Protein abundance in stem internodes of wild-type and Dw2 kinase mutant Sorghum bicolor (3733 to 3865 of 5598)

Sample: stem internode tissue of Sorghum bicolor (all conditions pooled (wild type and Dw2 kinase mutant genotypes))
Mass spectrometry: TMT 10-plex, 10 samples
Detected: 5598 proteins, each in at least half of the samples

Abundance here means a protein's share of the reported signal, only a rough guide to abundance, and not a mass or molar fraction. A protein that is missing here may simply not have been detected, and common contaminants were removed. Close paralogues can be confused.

| Rank | Gene or accession | Protein name | Share (ppm) |
| --- | --- | --- | --- |
| 3733 | Sobic.001G038800.1 | Arabidopsis SCAR homolog 2 Rice SCAR-like protein 1, putative, expressed | 32 |
| 3734 | Sobic.002G043700.1 | Arabidopsis C2 calcium/lipid-binding plant phosphoribosyltransferase family protein Rice anthranilate phosphoribosyltransferase, putative, expressed | 32 |
| 3735 | Sobic.009G229700.1 | Arabidopsis photosystem I subunit H2 Rice expressed protein | 32 |
| 3736 | Sobic.001G399300.1 | Arabidopsis Protein phosphatase 2C family protein Rice protein phosphotase protein, putative, expressed | 32 |
| 3737 | Sobic.001G147400.1 | Arabidopsis 2Fe-2S ferredoxin-like superfamily protein Rice 2Fe-2S iron-sulfur cluster binding domain containing protein, expressed | 32 |
| 3738 | Sobic.001G533300.1 | Arabidopsis translocase inner membrane subunit 23-2 Rice mitochondrial import inner membrane translocase subunit Tim17, putative, expressed | 32 |
| 3739 | Sobic.002G306100.2 | Arabidopsis ubiquinol-cytochrome C chaperone family protein Rice ubiquinol-cytochrome C chaperone family protein, putative, expressed | 32 |
| 3740 | Sobic.006G087100.1 | Arabidopsis Zinc finger C-x8-C-x5-C-x3-H type family protein Rice zinc finger C-x8-C-x5-C-x3-H type family protein, expressed | 32 |
| 3741 | Sobic.002G277600.2 | Arabidopsis XAP5 family protein Rice XAP5 family protein, putative, expressed | 32 |
| 3742 | Sobic.003G147500.1 | Arabidopsis dual specificity protein phosphatase family protein Rice PHS1, putative, expressed | 32 |
| 3743 | Sobic.008G163300.2 |  | 32 |
| 3744 | Sobic.004G168700.1 | Arabidopsis Late embryogenesis abundant (LEA) hydroxyproline-rich glycoprotein family Rice harpin-induced protein 1 domain containing protein, expressed | 32 |
| 3745 | Sobic.001G120500.1 | Arabidopsis translocon at the outer membrane of chloroplasts 64-III Rice toc64, putative, expressed | 32 |
| 3746 | Sobic.003G317200.1 | Arabidopsis Vacuolar protein sorting-associated protein VPS28 family protein Rice vacuolar protein sorting-associated protein 28 homolog 2, putative, expressed | 32 |
| 3747 | Sobic.009G111400.2 | Arabidopsis multifunctional protein 2 Rice 3-hydroxyacyl-CoA dehydrogenase, putative, expressed | 32 |
| 3748 | Sobic.003G184200.2 | Arabidopsis Pentatricopeptide repeat (PPR) superfamily protein Rice PPR repeat domain containing protein, putative, expressed | 32 |
| 3749 | Sobic.010G203300.1 | Arabidopsis Paxneb protein-related Rice paxneb-related protein, putative, expressed | 32 |
| 3750 | Sobic.004G202000.1 | Arabidopsis Rice expressed protein | 32 |
| 3751 | Sobic.002G275900.1 | Arabidopsis purple acid phosphatase 29 Rice Ser/Thr protein phosphatase family protein, putative, expressed | 32 |
| 3752 | Sobic.004G205000.1 | Arabidopsis nucleotide binding protein 35 Rice nucleotide-binding protein 1, putative, expressed | 32 |
| 3753 | Sobic.001G360900.1 | Arabidopsis FKBP-type peptidyl-prolyl cis-trans isomerase family protein Rice peptidyl-prolyl isomerase PASTICCINO1, putative, expressed | 31 |
| 3754 | Sobic.003G439800.2 | Arabidopsis Rice growth inhibition and differentiation-related protein 88, putative, expressed | 31 |
| 3755 | Sobic.001G290200.2 | Arabidopsis plant intracellular ras group-related LRR 4 Rice leucine rich repeat containing protein, expressed | 31 |
| 3756 | Sobic.006G148700.1 | Arabidopsis adenosine kinase 2 Rice kinase, pfkB family, putative, expressed | 31 |
| 3757 | Sobic.003G195300.1 | Arabidopsis Rice harpin-induced protein 1 domain containing protein, expressed | 31 |
| 3758 | Sobic.004G336100.1 | Arabidopsis ribonucleotide reductase 1 Rice ribonucleoside-diphosphate reductase large subunit, putative, expressed | 31 |
| 3759 | Sobic.005G096000.4 | Arabidopsis NB-ARC domain-containing disease resistance protein Rice resistance protein, putative, expressed | 31 |
| 3760 | Sobic.001G385000.1 | Arabidopsis apyrase 2 Rice nucleoside-triphosphatase, putative, expressed | 31 |
| 3761 | Sobic.010G018500.2 | Arabidopsis Rice expressed protein | 31 |
| 3762 | Sobic.004G060300.1 | Arabidopsis Core-2/I-branching beta-1,6-N-acetylglucosaminyltransferase family protein Rice DNA binding protein, putative, expressed | 31 |
| 3763 | Sobic.004G213100.1 | Arabidopsis temperature-induced lipocalin Rice OsTIL-1 Temperature-induced lipocalin-1, expressed | 31 |
| 3764 | Sobic.002G131900.1 | Arabidopsis Rice expressed protein | 31 |
| 3765 | Sobic.004G050300.1 | Arabidopsis FAD/NAD(P)-binding oxidoreductase family protein Rice FAD dependent oxidoreductase domain containing protein, expressed | 31 |
| 3766 | Sobic.006G096300.1 | Arabidopsis NAD(P)-linked oxidoreductase superfamily protein Rice oxidoreductase, aldo/keto reductase family protein, putative, expressed | 31 |
| 3767 | Sobic.002G322000.2 | Arabidopsis glucose-6-phosphate/phosphate translocator 2 Rice transporter family protein, putative, expressed | 31 |
| 3768 | Sobic.003G118100.2 | Arabidopsis Protein kinase family protein with ARM repeat domain Rice EMB3013, putative, expressed | 31 |
| 3769 | Sobic.010G018000.1 | Arabidopsis ribosomal protein L29 family protein Rice 39S ribosomal protein L47, mitochondrial precursor, putative, expressed | 31 |
| 3770 | Sobic.006G032300.1 | Arabidopsis HEAT repeat | 31 |
| 3771 | Sobic.003G418100.1 | Arabidopsis K+ uptake transporter 3 Rice potassium transporter, putative, expressed | 31 |
| 3772 | Sobic.007G041200.1 | Arabidopsis cytochrome P450, family 87, subfamily A, polypeptide 6 Rice cytochrome P450, putative, expressed | 31 |
| 3773 | Sobic.002G166300.1 | Arabidopsis peroxin 3 Rice peroxin-3 family protein, putative, expressed | 31 |
| 3774 | Sobic.004G210500.1 | Arabidopsis chloroplast outer envelope protein 37 Rice outer envelope protein, putative, expressed | 31 |
| 3775 | Sobic.003G088400.1 | Arabidopsis Rice BBTI11 - Bowman-Birk type bran trypsin inhibitor precursor, putative, expressed | 31 |
| 3776 | Sobic.001G505500.1 | Arabidopsis Ankyrin repeat family protein Rice ankyrin repeat domain containing protein, expressed | 31 |
| 3777 | Sobic.006G105800.1 | Arabidopsis Tyrosyl-tRNA synthetase, class Ib, bacterial/mitochondrial Rice tyrosyl-tRNA synthetase, putative, expressed | 31 |
| 3778 | Sobic.004G012000.1 |  | 31 |
| 3779 | Sobic.001G087100.2 | Arabidopsis phytochrome C Rice phytochrome C, putative, expressed | 31 |
| 3780 | Sobic.010G082850.1 | Arabidopsis Rice expressed protein | 31 |
| 3781 | Sobic.007G169700.2 | Arabidopsis uridine-ribohydrolase 1 Rice inosine-uridine preferring nucleoside hydrolase family protein, putative, expressed | 31 |
| 3782 | Sobic.006G269200.1 | Arabidopsis Aluminium induced protein with YGL and LRDR motifs Rice stem-specific protein TSJT1, putative, expressed | 31 |
| 3783 | Sobic.010G164200.1 | Arabidopsis PEBP (phosphatidylethanolamine-binding protein) family protein Rice osFTL12 FT-Like12 homologous to Flowering Locus T gene | 31 |
| 3784 | Sobic.009G046100.1 | Arabidopsis tRNA synthetase beta subunit family protein Rice phenylalanyl-tRNA synthetase beta chain, putative, expressed | 31 |
| 3785 | Sobic.002G406200.1 | Arabidopsis Rice expressed protein | 31 |
| 3786 | Sobic.001G439400.1 | Arabidopsis Glycosyl hydrolase family 10 protein Rice glycosyl hydrolase family 10 protein, putative, expressed | 31 |
| 3787 | Sobic.009G195100.1 | Arabidopsis Haloacid dehalogenase-like hydrolase (HAD) superfamily protein Rice NLI interacting factor-like phosphatase, putative, expressed | 31 |
| 3788 | Sobic.001G085700.1 |  | 31 |
| 3789 | Sobic.009G212200.1 | Arabidopsis Rice expressed protein | 31 |
| 3790 | Sobic.006G071628.3 | Arabidopsis sec23/sec24 transport family protein Rice sec23/Sec24 trunk domain containing protein, expressed | 31 |
| 3791 | Sobic.009G173600.1 | Arabidopsis ATPases | 31 |
| 3792 | Sobic.003G122100.1 | Arabidopsis Pyridine nucleotide-disulphide oxidoreductase family protein Rice FAD binding domain containing protein, expressed | 31 |
| 3793 | Sobic.006G153200.2 | Arabidopsis nuclear-encoded CLP protease P7 Rice OsClp7 - Putative Clp protease homologue, expressed | 31 |
| 3794 | Sobic.008G009700.1 | Arabidopsis HEAT repeat | 31 |
| 3795 | Sobic.002G414600.1 | Arabidopsis Hypoxia-responsive family protein Rice hypoxia-responsive family protein, putative, expressed | 31 |
| 3796 | Sobic.002G401200.2 | Arabidopsis serine carboxypeptidase-like 40 Rice OsSCP40 - Putative Serine Carboxypeptidase homologue, expressed | 31 |
| 3797 | Sobic.008G160400.2 | Arabidopsis Kinase interacting (KIP1-like) family protein Rice KIP1, putative, expressed | 31 |
| 3798 | Sobic.002G390900.1 | Arabidopsis tolB protein-related Rice WD40-like Beta Propeller Repeat family protein, expressed | 31 |
| 3799 | Sobic.004G012700.1 | Arabidopsis Remorin family protein Rice remorin family protein, putative, expressed | 31 |
| 3800 | Sobic.003G272300.3 | Arabidopsis transcriptional coactivator p15 (PC4) family protein (KELP) Rice RNA polymerase II transcriptional coactivator KELP, putative, expressed | 31 |
| 3801 | Sobic.001G174700.1 | Arabidopsis N-terminal nucleophile aminohydrolases (Ntn hydrolases) superfamily protein Rice transposon protein, putative, unclassified, expressed | 31 |
| 3802 | Sobic.009G217200.3 | Arabidopsis nuclear RNA polymerase A1 Rice DNA-directed RNA polymerase III subunit RPC1, putative, expressed | 30 |
| 3803 | Sobic.009G243800.2 | Arabidopsis Major facilitator superfamily protein Rice transporter family protein, putative, expressed | 30 |
| 3804 | Sobic.008G127000.5 | Arabidopsis alpha/beta-Hydrolases superfamily protein Rice gibberellin receptor GID1L2, putative, expressed | 30 |
| 3805 | Sobic.001G107100.3 | Arabidopsis Tubulin/FtsZ family protein Rice tubulin/FtsZ domain containing protein, putative, expressed | 30 |
| 3806 | Sobic.004G298100.1 | Arabidopsis Ribosomal protein L19 family protein Rice 50S ribosomal protein L19, chloroplast precursor, putative, expressed | 30 |
| 3807 | Sobic.002G261800.1 | Arabidopsis Rice snRK1-interacting protein 1, putative, expressed | 30 |
| 3808 | Sobic.009G072700.1 | Arabidopsis membrane bound O-acyl transferase (MBOAT) family protein Rice O-acyltransferase, putative, expressed | 30 |
| 3809 | Sobic.008G055500.1 | Arabidopsis protein tyrosine phosphatase 1 Rice Protein-tyrosine phosphatase domain containing protein, expressed | 30 |
| 3810 | Sobic.009G153000.1 | Arabidopsis actin 7 Rice actin, putative, expressed | 30 |
| 3811 | Sobic.007G028100.1 | Arabidopsis transducin family protein / WD-40 repeat family protein Rice WD repeat-containing protein, putative, expressed | 30 |
| 3812 | Sobic.010G168600.2 | Arabidopsis PPPDE putative thiol peptidase family protein Rice ethylene-responsive element-binding protein, putative, expressed | 30 |
| 3813 | Sobic.010G105600.1 | Arabidopsis ALWAYS EARLY 4 Rice RNA recognition motif containing protein, putative, expressed | 30 |
| 3814 | Sobic.009G129900.1 | Arabidopsis alpha/beta-Hydrolases superfamily protein Rice endo-1,3 | 30 |
| 3815 | Sobic.010G260500.1 | Arabidopsis GCIP-interacting family protein Rice pre-mRNA-splicing factor syf2, putative, expressed | 30 |
| 3816 | Sobic.008G082400.1 | Arabidopsis Rice | 30 |
| 3817 | Sobic.004G014100.1 | Arabidopsis Glycosyltransferase family 29 (sialyltransferase) family protein Rice sialyltransferase family domain containing protein, expressed | 30 |
| 3818 | Sobic.002G367200.2 | Arabidopsis Nuclear transport factor 2 (NTF2) family protein with RNA binding (RRM-RBD-RNP motifs) domain Rice RNA-binding protein-like, putative, expressed | 30 |
| 3819 | Sobic.006G212900.2 | Arabidopsis Cell differentiation, Rcd1-like protein Rice expressed protein | 30 |
| 3820 | Sobic.002G408800.1 | Arabidopsis Protein kinase superfamily protein Rice transposon protein, putative, unclassified, expressed | 30 |
| 3821 | Sobic.007G213600.2 | Arabidopsis SWIB complex BAF60b domain-containing protein Rice SWIB/MDM2 domain containing protein, expressed | 30 |
| 3822 | Sobic.007G180600.2 | Arabidopsis Ubiquitin-like superfamily protein Rice UBX domain-containing protein, putative, expressed | 30 |
| 3823 | Sobic.001G117200.2 | Arabidopsis Protein kinase superfamily protein Rice AGC_AGC_other_GWLd.2 - ACG kinases include homologs to PKA, PKG and PKC, expressed | 30 |
| 3824 | Sobic.007G207700.2 | Arabidopsis cyclin-dependent kinase B2 | 30 |
| 3825 | Sobic.001G341500.1 | Arabidopsis TATA binding protein associated factor 21kDa subunit Rice transcription initiation factor IID, putative, expressed | 30 |
| 3826 | Sobic.005G088300.1 | Arabidopsis Protein of unknown function, DUF538 Rice expressed protein | 30 |
| 3827 | Sobic.009G254200.1 | Arabidopsis Tetratricopeptide repeat (TPR)-like superfamily protein Rice pentatricopeptide, putative, expressed | 30 |
| 3828 | Sobic.009G050000.2 | Arabidopsis Calcineurin-like metallo-phosphoesterase superfamily protein Rice Ser/Thr protein phosphatase family protein, putative, expressed | 30 |
| 3829 | Sobic.010G105400.1 | Arabidopsis ARM repeat superfamily protein Rice chromosome condensation protein like, putative, expressed | 30 |
| 3830 | Sobic.001G315500.1 | Arabidopsis PPPDE putative thiol peptidase family protein Rice ethylene-responsive element-binding protein, putative, expressed | 30 |
| 3831 | Sobic.006G033200.1 | Arabidopsis Sec1/munc18-like (SM) proteins superfamily Rice Sec1 family transport protein, putative, expressed | 30 |
| 3832 | Sobic.004G165300.1 | Arabidopsis RmlC-like cupins superfamily protein Rice Cupin domain containing protein, expressed | 30 |
| 3833 | Sobic.004G064900.1 | Arabidopsis Uncharacterised conserved protein UCP015417, vWA Rice gp176, putative, expressed | 30 |
| 3834 | Sobic.004G131300.3 | Arabidopsis Rice expressed protein | 30 |
| 3835 | Sobic.005G161000.1 | Arabidopsis Protein of unknown function (DUF594) Rice expressed protein | 30 |
| 3836 | Sobic.001G116700.1 | Arabidopsis MMS ZWEI homologue 1 Rice ubiquitin-conjugating enzyme, putative, expressed | 30 |
| 3837 | Sobic.002G009200.1 | Arabidopsis calmodulin binding | 30 |
| 3838 | Sobic.001G030300.1 | Arabidopsis Tim10/DDP family zinc finger protein Rice mitochondrial import inner membrane translocase subunit Tim, putative, expressed | 30 |
| 3839 | Sobic.003G027800.1 | Arabidopsis Protein kinase superfamily protein Rice protein kinase family protein, putative, expressed | 30 |
| 3840 | Sobic.007G165800.1 | Arabidopsis HXXXD-type acyl-transferase family protein Rice transferase family protein, putative, expressed | 30 |
| 3841 | Sobic.001G107300.5 | Arabidopsis Transducin/WD40 repeat-like superfamily protein Rice WD repeat-containing protein 5, putative, expressed | 30 |
| 3842 | Sobic.002G419700.1 | Arabidopsis calmodulin like 42 Rice OsCML32 - Calmodulin-related calcium sensor protein, expressed | 30 |
| 3843 | Sobic.003G332500.1 | Arabidopsis EAP30/Vps36 family protein Rice EAP30/Vps36 family domain containing protein, expressed | 30 |
| 3844 | Sobic.009G201200.1 | Arabidopsis periodic tryptophan protein 2 Rice WD domain, G-beta repeat domain containing protein, expressed | 30 |
| 3845 | Sobic.009G198900.2 | Arabidopsis trehalose-phosphatase/synthase 7 Rice trehalose synthase, putative, expressed | 30 |
| 3846 | Sobic.006G129900.1 | Arabidopsis Ribosome recycling factor Rice ribosome recycling factor, putative, expressed | 30 |
| 3847 | Sobic.003G309200.1 | Arabidopsis Topoisomerase II-associated protein PAT1 Rice expressed protein | 30 |
| 3848 | Sobic.002G264300.1 | Arabidopsis 3beta-hydroxysteroid-dehydrogenase/decarboxylase isoform 2 Rice sterol-4-alpha-carboxylate 3-dehydrogenase, decarboxylating, putative, expressed | 29 |
| 3849 | Sobic.001G355800.1 | Arabidopsis S-adenosyl-L-methionine-dependent methyltransferases superfamily protein Rice methyltransferase, putative, expressed | 29 |
| 3850 | Sobic.006G153900.1 | Arabidopsis Major facilitator superfamily protein Rice transporter, major facilitator family, putative, expressed | 29 |
| 3851 | Sobic.008G131800.1 | Arabidopsis zinc knuckle (CCHC-type) family protein Rice zinc knuckle family protein, expressed | 29 |
| 3852 | Sobic.003G356000.2 | Arabidopsis delta 1-pyrroline-5-carboxylate synthase 2 Rice amino acid kinase, putative, expressed | 29 |
| 3853 | Sobic.003G294600.1 | Arabidopsis Homeodomain-like protein with RING/FYVE/PHD-type zinc finger domain Rice Homeobox domain containing protein, expressed | 29 |
| 3854 | Sobic.006G056200.5 | Arabidopsis Transport protein particle (TRAPP) component Rice transport protein particle component, Bet3, domain containing protein, expressed | 29 |
| 3855 | Sobic.006G181800.19 | Arabidopsis Spc97 / Spc98 family of spindle pole body (SBP) component Rice expressed protein | 29 |
| 3856 | Sobic.001G222500.1 | Arabidopsis RNA helicase family protein Rice DEAD/DEAH box helicase domain containing protein, expressed | 29 |
| 3857 | Sobic.010G051500.1 | Arabidopsis type one serine/threonine protein phosphatase 3 Rice Ser/Thr protein phosphatase family protein, putative, expressed | 29 |
| 3858 | Sobic.002G223300.1 | Arabidopsis hydroxyproline-rich glycoprotein family protein Rice nucleoporin p58/p45, putative, expressed | 29 |
| 3859 | Sobic.010G080300.1 | Arabidopsis Peptidase M20/M25/M40 family protein Rice peptidase, putative, expressed | 29 |
| 3860 | Sobic.010G214900.1 | Arabidopsis 4-coumarate:CoA ligase 2 Rice AMP-binding domain containing protein, expressed | 29 |
| 3861 | Sobic.009G050500.1 | Arabidopsis NFU domain protein 4 Rice nifU, putative, expressed | 29 |
| 3862 | Sobic.004G225200.1 | Arabidopsis nitrilase 4 Rice nitrilase, putative, expressed | 29 |
| 3863 | Sobic.007G220900.1 | Arabidopsis Ribosomal protein L9/RNase H1 Rice ribosomal L9, putative, expressed | 29 |
| 3864 | Sobic.001G502600.2 | Arabidopsis Tetratricopeptide repeat (TPR)-like superfamily protein Rice tetratricopeptide repeat containing protein, putative, expressed | 29 |
| 3865 | Sobic.006G116100.1 | Arabidopsis RNA binding (RRM/RBD/RNP motifs) family protein Rice RNA recognition motif containing protein, putative, expressed | 29 |